# CFD Complement factor D, Homo sapiens

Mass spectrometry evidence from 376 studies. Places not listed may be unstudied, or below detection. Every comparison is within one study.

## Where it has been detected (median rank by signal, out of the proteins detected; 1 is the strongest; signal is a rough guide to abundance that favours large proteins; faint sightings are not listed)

• amniotic fluid [#99 of 1700 (2 studies, 75 to 120)]
• dermal interstitial fluid [#110 of 1300 (1 study)]
• aortic valve [#200 of 3800 (1 study)]
• surgical drain fluid [#160 of 1700 (1 study)]
• aqueous humor [#110 of 700 (7 studies, 87 to 200)]
• articular cartilage [#310 of 3800 (2 studies, 85 to 540)]
• carotid artery [#180 of 1300 (2 studies, 160 to 200)]
• muscle-tendon tissue [#290 of 3000 (1 study)]
• drain fluid [#210 of 1500 (1 study)]
• outer annulus fibrosus [#230 of 1500 (1 study)]
• cartilage [#150 of 620 (1 study)]
• uterine fluid [#310 of 2400 (1 study)]
• synovial fluid [#110 of 310 (3 studies, 110 to 190)]
• synovial membrane [#550 of 7000 (1 study)]
• follicular fluid [#220 of 980 (1 study)]
• dermis [#290 of 1800 (2 studies, 280 to 310)]
• seroma fluid [#100 of 210 (1 study)]
• skeletal muscle interstitial fluid [#140 of 380 (1 study)]
• thoracic aorta [#640 of 6800 (1 study)]
• vitreous humor [#190 of 600 (4 studies, 130 to 360)]
• femoral artery [#480 of 3600 (1 study)]
• cerebrospinal fluid [#220 of 720 (31 studies, middle half 170 to 270)]
• blood serum [#180 of 400 (22 studies, middle half 140 to 210)]
• coronary artery [#290 of 880 (1 study)]
• skin [#440 of 2000 (11 studies, middle half 220 to 780)]
• bronchoalveolar lavage fluid [#420 of 1800 (5 studies, 290 to 850)]
• inner annulus fibrosus [#310 of 970 (1 study)]
• blood plasma [#200 of 370 (46 studies, middle half 160 to 230)]
• sonicate fluid [#440 of 1900 (2 studies, 410 to 480)]
• nucleus pulposus [#300 of 830 (1 study)]
• NP/inner annulus fibrosus [#340 of 990 (1 study)]
• mural thrombus [#460 of 1700 (1 study)]
• sputum [#350 of 960 (1 study)]
• urine [#540 of 2100 (6 studies, 200 to 1200)]
• wound fluid [#330 of 750 (1 study)]
• skull bone marrow [#820 of 4300 (1 study)]
• mitral valve [#720 of 3000 (1 study)]
• trigeminal ganglion [#640 of 2300 (1 study)]
• anus [#680 of 2600 (1 study)]
• infrarenal aorta [#690 of 2300 (1 study)]
• bronchoalveolar lavage fluid (Homo sapiens with Severe acute respiratory syndrome coronavirus 2) [#390 of 720 (1 study)]
• 3D intestinal model (Homo sapiens with Entamoeba histolytica) [#510 of 1200 (1 study)]
• urinary bladder [#990 of 4600 (1 study)]
• subcutaneous adipose tissue [#810 of 3100 (4 studies, 560 to 2400)]
• prostate [#760 of 2500 (1 study)]
• breast [#790 of 2600 (5 studies, 410 to 3700)]
• seminal vesicle [#660 of 1800 (1 study)]
• carotid atherosclerotic plaque [#910 of 3000 (2 studies, 780 to 1000)]
• intervertebral disc [#620 of 1400 (1 study)]
• 3D intestinal model [#540 of 1100 (1 study)]
• sural nerve [#540 of 920 (1 study)]
• tear fluid [#980 of 3000 (5 studies, 720 to 1700)]
• left atrium [#1300 of 5300 (1 study)]
• gingival crevicular fluid [#540 of 880 (1 study)]
• vertebra bone marrow [#1400 of 5400 (1 study)]
• EOL-1 cells [#1400 of 5900 (1 study)]
• epidermis [#970 of 2600 (1 study)]
• lymph node perfusate [#730 of 1500 (1 study)]
• visceral adipose tissue [#930 of 2300 (3 studies, 860 to 1100)]
• pancreatic tumor stroma [#870 of 1900 (1 study)]
• mammary gland [#620 of 950 (1 study)]
• pancreatic tumor [#1000 of 2600 (3 studies, 1000 to 1400)]
• AML cells [#1600 of 6300 (2 studies, 1000 to 2300)]
• meninges [#1200 of 3100 (1 study)]
• MOLM-13 cells [#1600 of 5800 (3 studies, 1300 to 5100)]
• left atrial appendage [#990 of 2200 (1 study)]
• tonsil [#1000 of 2200 (1 study)]
• pelvis bone marrow [#1600 of 5500 (1 study)]
• kidney [#1200 of 3000 (7 studies, 550 to 2500)]
• stratum corneum [#1400 of 3500 (1 study)]
• melanoma [#1900 of 6100 (2 studies, 1100 to 2700)]
• peripheral blood AML blasts [#1900 of 5500 (1 study)]
• lung [#1500 of 3400 (5 studies, 1200 to 2600)]
• 3D bone model [#1500 of 3300 (1 study)]
• blood neutrophils [#1600 of 3800 (7 studies, 430 to 2600)]
• skeletal muscle [#1700 of 3900 (2 studies, 1500 to 1800)]
• skin tumor [#2200 of 6500 (1 study)]
• melanoma tumor [#1400 of 2700 (1 study)]
• THP-1 cells [#2100 of 6100 (6 studies, 1900 to 4500)]
• right atrium [#2000 of 5200 (2 studies, 1700 to 2200)]
• ovary [#1300 of 2300 (1 study)]
• heart [#1900 of 4300 (2 studies, 1400 to 2400)]
• colorectal tumor [#2800 of 10000 (1 study)]
• type 2 skeletal muscle fibers [#1300 of 1900 (1 study)]
• liver metastasis [#2400 of 7000 (1 study)]
• oral squamous cell carcinoma [#2000 of 4600 (1 study)]
• ML-2 cells [#2300 of 5800 (1 study)]
• OCI-AML3 cells [#2000 of 4300 (3 studies, 1400 to 2000)]
• bone marrow [#1900 of 3800 (2 studies, 890 to 3000)]
• colon mucosa [#1800 of 3300 (3 studies, 1700 to 1900)]
• colon [#2200 of 4800 (3 studies, 2100 to 2300)]
• brown adipocytes [#1800 of 3100 (1 study)]
• left ventricle myocardium [#1700 of 2800 (1 study)]
• kidney tubules [#2300 of 5000 (1 study)]
• right ventricle myocardium [#1700 of 2600 (1 study)]
• kidney tubulointerstitium [#2700 of 6800 (1 study)]
• left ventricle [#2300 of 5000 (3 studies, 2100 to 3300)]
• peripheral blood leukemia cells [#2500 of 5600 (3 studies, 1900 to 2600)]
• breast tumor [#2100 of 3900 (2 studies, 1100 to 3000)]
• MV4-11 cells [#2700 of 6300 (6 studies, 960 to 5600)]
• neutrophils [#2100 of 3900 (2 studies, 1800 to 2500)]
• blood [#2000 of 3400 (1 study)]
• SIG-M5 cells [#2600 of 5800 (1 study)]
• right atrial appendage [#2200 of 3900 (1 study)]
• jejunal mucosa [#2800 of 6400 (1 study)]
• colon organoids [#2900 of 6800 (1 study)]
• myocardium [#2700 of 6000 (1 study)]
• skull [#2300 of 4200 (2 studies, 1100 to 3600)]
• peripheral blood mononuclear cells [#2900 of 6600 (1 study)]
• thyroid gland [#2300 of 4100 (2 studies, 2200 to 2500)]
• AML blasts [#2800 of 5800 (2 studies, 1600 to 4000)]
• rectal cancer [#2300 of 4000 (1 study)]
• adrenal gland [#3000 of 6300 (1 study)]
• interventricular septum [#2800 of 5400 (1 study)]
• soleus muscle [#2300 of 3600 (1 study)]
• cultured adipocytes [#3000 of 6000 (1 study)]
• pancreas [#3100 of 6400 (2 studies, 2400 to 3900)]
• head and neck squamous cell carcinoma tumor [#3800 of 9200 (1 study)]
• acute myeloid leukemia cells [#2700 of 4300 (1 study)]
• brain [#3300 of 6300 (1 study)]
• pancreatic stroma [#3000 of 5300 (1 study)]
• HFF-1 cells [#2800 of 4000 (1 study)]
• heart left ventricle [#3600 of 6800 (2 studies, 3500 to 3700)]
• lung tumor [#3400 of 5900 (2 studies, 2200 to 4600)]
• pelvis [#3200 of 5400 (1 study)]
• kidney cortex [#3500 of 6200 (1 study)]
• ovarian tumor [#3800 of 7300 (3 studies, 3400 to 4400)]
• peripheral blood leukocytes [#2800 of 4100 (1 study)]
• CD4+CCR6+ T cells [#3200 of 5000 (1 study)]
• liver [#3800 of 7000 (2 studies, 2800 to 4700)]
• Mono-Mac-6 cells [#3600 of 6000 (1 study)]
• SKM-1 cells [#3800 of 6000 (1 study)]
• OCI-AML5 cells [#3900 of 5900 (1 study)]
• MM6 cells [#3900 of 5900 (1 study)]
• white matter [#4300 of 6900 (1 study)]
• Kasumi-1 cells [#4000 of 5900 (1 study)]
• esophagus [#4100 of 6000 (1 study)]
• skin organoid epidermis [#4400 of 7100 (1 study)]
• exocrine pancreas [#4500 of 6700 (1 study)]
• placenta barrier model [#4900 of 7200 (1 study)]
• leukemic stem/progenitor cells [#5200 of 7800 (1 study)]

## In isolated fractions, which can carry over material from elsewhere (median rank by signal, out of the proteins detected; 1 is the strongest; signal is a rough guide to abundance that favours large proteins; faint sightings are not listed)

• adipocytes, culture medium [#10 of 1600 (1 study)]
• aorta, heparin cation exchange peak [#33 of 1900 (1 study)]
• THP-1 macrophages, culture medium [#46 of 1200 (1 study)]
• THP-1 cells, culture medium [#61 of 2000 (1 study)]
• pericardial fluid, depleted of abundant proteins [#34 of 380 (1 study)]
• 3D bone model, culture medium [#98 of 2300 (1 study)]
• AsPC-1 cells, culture medium [#76 of 1300 (1 study)]
• amniotic fluid, depleted of abundant proteins (Homo sapiens with Human cytomegalovirus) [#66 of 960 (1 study)]
• aqueous humor, depleted of abundant proteins [#60 of 530 (1 study)]
• A549 cells, culture medium [#140 of 2300 (2 studies, 36 to 240)]
• synovial fluid, depleted of abundant proteins [#55 of 350 (1 study)]
• MDA-MB-231 cells, exosomes [#76 of 530 (1 study)]
• cancer-associated fibroblasts, culture medium [#72 of 440 (1 study)]
• blood plasma, bead-enriched proteins [#55 of 240 (1 study)]
• blood serum, pH 11 aqueous phase fraction [#47 of 180 (1 study)]
• musculoskeletal amyloidoma, Congo red-positive regions [#72 of 260 (1 study)]
• blood plasma, depleted of abundant proteins [#140 of 840 (21 studies, middle half 130 to 200)]
• blood serum, depleted of abundant proteins [#140 of 740 (9 studies, middle half 110 to 150)]
• blood plasma, depleted of abundant proteins (Homo sapiens with Salmonella enterica) [#100 of 350 (1 study)]
• urine, extracellular vesicles [#230 of 1700 (5 studies, 2 to 540)]
• adipose-derived mesenchymal stromal cells, culture medium [#170 of 860 (3 studies, 100 to 240)]
• stem cells from human exfoliated deciduous teeth, culture medium [#280 of 2100 (1 study)]
• ascites, depleted of abundant proteins [#120 of 420 (1 study)]
• hemodialysis filter membrane eluate, eluate [#220 of 1000 (1 study)]
• cerebrospinal fluid, depleted of abundant proteins [#190 of 750 (3 studies, 130 to 420)]
• cerebrospinal fluid, bead-enriched fraction [#220 of 880 (1 study)]
• brain microvascular endothelial cells, extracellular vesicles [#290 of 1500 (1 study)]
• pancreatic stellate cells, culture medium [#250 of 1100 (1 study)]
• skin, cellular extract [#300 of 1500 (1 study)]
• aorta, whole extract [#320 of 1200 (1 study)]
• BxPC-3 cells, culture medium [#470 of 2600 (1 study)]
• ASC52telo cells, extracellular vesicles [#730 of 3700 (1 study)]
• colorectal cancer organoids, culture medium [#890 of 3700 (1 study)]
• MOLM-14 cells, extracellular vesicles [#840 of 2800 (1 study)]
• SW480 cells, culture medium [#1500 of 5100 (1 study)]

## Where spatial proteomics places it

• plasma membrane [THP-1 cells]

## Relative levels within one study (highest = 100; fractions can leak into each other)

• OCI-AML3 cells 100, MM1 cells 96, EOL-1 cells 93, MOLM-13 cells 80, down to OCI-AML2 cells 3
• NCI-H1437 cells culture medium 100, NCI-H23 cells culture medium 3, NCI-H1975 cells culture medium 3
• fractions of blood plasma: depleted of abundant proteins 100, whole 51, extracellular vesicles 37
• NOMO-1 cells 100

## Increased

• osteogenic induction for 14 days vs growth medium (day 0), mock control cells [human ASC/TERT1 adipose-derived mesenchymal stem cells carrying an empty vector]: quantified only in mock day 14 (n=3)
• 4 months after COVID-19 vs acute phase [serum from human adults depleted of abundant proteins]: 1.8-fold (n=16)
• delivery vs third trimester of pregnancy [serum from mothers in a mother-infant cohort]: 2-fold (n=22)
• 3 months postpartum vs third trimester of pregnancy [serum from mothers in a mother-infant cohort]: 2.7-fold (n=22)
• immature osteoblasts vs mesenchymal stromal cells [conditioned medium of human bone marrow mesenchymal stromal cells]: quantified only in Osteoblast medium (n=4)
• rosiglitazone vs solvent control [adipocytes differentiated in culture from stromal vascular fraction cells of human subcutaneous adipose tissue]: quantified only in rosiglitazone (n=7)
• venetoclax-azacitidine resistant subline vs parental [human HL-60 acute myeloid leukemia cells]: quantified only in resistant (n=4)
• hydrogen peroxide (2 h, lysed 24 h later) vs untreated [proliferative early-passage human IMR90 lung fibroblasts]: 2.5-fold (n=3)
• pro-fibrotic conditions (no bFGF, higher seeding density) vs control (bFGF) [decellularized extracellular matrix deposited by iPSC-derived cardiac fibroblasts]: 3.1-fold (n=3)
• severe alcohol-related hepatitis vs healthy liver [RIPA-soluble protein fraction of human liver tissue]: 6.3-fold (n=11)
• severe alcohol-related hepatitis vs alcohol-related cirrhosis [RIPA-soluble protein fraction of human liver tissue]: 3.2-fold (n=12)
• 0.5 µM decitabine vs untreated [human MOLM-13 acute myeloid leukemia cells]: 5-fold (n=4)
• 0.5 µM azacytidine vs untreated [human MOLM-13 acute myeloid leukemia cells]: 2-fold (n=4)
• 100 nM crenolanib vs DMSO control [human MOLM-14 acute myeloid leukemia cells]: 1.8-fold (n=3)
• crenolanib plus HPI-1 combination vs DMSO control [human MOLM-14 acute myeloid leukemia cells]: 1.4-fold (n=3)
• crenolanib vs PDGFB [conditioned medium of human pancreatic stellate cells]: 1.9-fold (n=3)
• HFrEF with right ventricular dysfunction vs non-failing donor hearts [right ventricular myocardium of human hearts]: 1.8-fold (n=10)
• hypoxia vs normoxia, both at pH 6.4 [human SW1222 colorectal cancer cells]: 2.9-fold (n=3)
• CKD stage 3 vs healthy controls [urine of adult people]: 23-fold (n=6)
• CKD stage 5 vs healthy controls [urine of adult people]: 830-fold (n=6)
• CKD stage 5 vs CKD stage 1 [urine of adult people]: 300-fold (n=9)
• recipients 4 weeks after transplantation vs donors before transplantation [urine of people in living kidney transplantation]: 2-fold (n=23)
• reconditioning with whole blood vs decellularized [tissue-engineered human veins]: 3-fold (n=15)

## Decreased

• adrenocortical tumour vs normal adrenal tissue [adrenal gland tissue from children]: 2-fold (n=32)
• TGS1 knockdown vs control shRNA [human acute myeloid leukaemia cells]: 1.6-fold (n=3)
• leukocyte adhesion deficiency vs healthy [purified blood neutrophil granulocytes from humans]: 150-fold (n=3)
• 12 months of age vs 3 months of age [serum from infants in a mother-infant cohort]: 1.5-fold (n=22)
• triple-negative breast tumor vs matched adjacent non-tumor tissue [surgically resected breast tissue from patients with triple-negative breast cancer]: 3.3-fold (n=9)
• complicated lesion vs atheromatous plaque [human carotid artery tissue]: quantified only in Atheroma (n=5)
• 0.1% blood spike-in vs no blood [cerebrospinal fluid from human donors]: 1.8-fold (n=4)
• 1% blood spike-in vs no blood [cerebrospinal fluid from human donors]: 2.1-fold (n=4)
• normotensive pregnancy vs non-pregnant [cerebrospinal fluid of adult women]: 4.1-fold (n=29)
• colorectal cancer tumor vs adjacent normal tissue [colon tissue from colorectal cancer patients]: 2.7-fold (n=45)
• colorectal adenocarcinoma vs matched benign colonic mucosa [colorectal adenocarcinoma tissue of colorectal cancer patients vs colonic mucosa of colorectal cancer patients]: 2.9-fold (n=15)
• aneurysm tissue without thrombus vs control aorta [infrarenal abdominal aorta tissue from human adults]: 2.5-fold (n=5)
• lesional vs non-lesional skin of psoriasis patients [laser-microdissected inner epidermis (excluding stratum corneum) of human skin biopsies]: 1.5-fold (n=8)
• 100 nM crenolanib vs DMSO control [extracellular vesicles secreted by human MOLM-14 acute myeloid leukemia cells]: 1.5-fold (n=3)
• 10 nM crenolanib plus 50 nM HPI-1 vs DMSO control [extracellular vesicles secreted by human MOLM-14 acute myeloid leukemia cells]: 1.3-fold (n=3)
• IFN-γ (24 h) vs no IFN-γ, both with negative control siRNA [human NCI-H1944 lung adenocarcinoma cells]: 1.6-fold (n=3)
• IFN-γ (24 h) vs no IFN-γ, both with PTP4A1 siRNA [human NCI-H1944 lung adenocarcinoma cells]: 1.5-fold (n=3)
• 10 µM TCBPA vs DMSO (8 days) [in vitro differentiated human SGBS adipocytes]: 1.6-fold (n=4)
• psoriatic lesional skin vs healthy skin [skin biopsies of human volunteers and psoriasis patients]: 2.6-fold (n=5)
• lesional vs normally looking skin of psoriasis patients [skin biopsies of human volunteers and psoriasis patients]: 2.3-fold (n=5)
• 2 days after wounding vs 1 day after wounding [full-thickness skin biopsies from leg wounds of healthy older adults]: 1.8-fold (n=14)
• 7 days after wounding vs 1 day after wounding [full-thickness skin biopsies from leg wounds of healthy older adults]: 2.4-fold (n=14)
• postoperative leakage vs no leakage, day 1 after surgery [postoperative abdominal drain fluid from patients after pancreatic surgery]: 1.8-fold (n=14)
• Semliki Forest virus infection vs mock [human THP-1 cells]: quantified only in mock (n=4)
• TNF plus cycloheximide (4 h) vs before treatment [culture supernatant of human THP-1 cells]: 2-fold (n=4)
• TNF plus cycloheximide (24 h) vs before treatment [culture supernatant of human THP-1 cells]: 5.1-fold (n=4)
• PMA-differentiated M0 macrophages vs undifferentiated THP-1 monocytes [PMA-differentiated human THP-1 macrophages vs human THP-1 cells]: 2-fold (n=3)
• TNF plus Smac mimetic plus IDN-6556 (7 h) vs untreated [culture supernatant of human U937 cells]: 16-fold (n=4)
• IDN-6556 added to TNF plus Smac mimetic (7 h) [culture supernatant of human U937 cells]: 22-fold (n=4)

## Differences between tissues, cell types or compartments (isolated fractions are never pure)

• anion exchange late peak vs protein extract [guanidine-HCl extracts of thoracic aortic aneurysm tissue from patients]: 8.6-fold lower (n=4)
• anion exchange early peak vs protein extract [guanidine-HCl extracts of thoracic aortic aneurysm tissue from patients]: quantified only in Protein extract (n=3)
• heparin cation exchange peak vs protein extract [guanidine-HCl extracts of thoracic aortic aneurysm tissue from patients]: 19-fold higher (n=4)
• extracellular vesicles vs neat plasma [Homo sapiens blood plasma]: 4.2-fold lower (n=2, technical repeats)
• extracellular vesicles vs input CSF [Homo sapiens cerebrospinal fluid]: 4.1-fold lower (n=2, technical repeats)
• dermal interstitial fluid vs blood plasma [Homo sapiens]: 51-fold higher (n=5)
• stroma vs tumor epithelium [Homo sapiens]: 4.7-fold higher (n=15)
• subacromial bursa vs supraspinatus tendon [Homo sapiens]: 2.4-fold lower (n=7)
• synovial fluid vs blood plasma [Homo sapiens]: 2.6-fold higher (n=9)
• visceral vs subcutaneous adipose tissue [Homo sapiens]: 1.6-fold lower (n=32)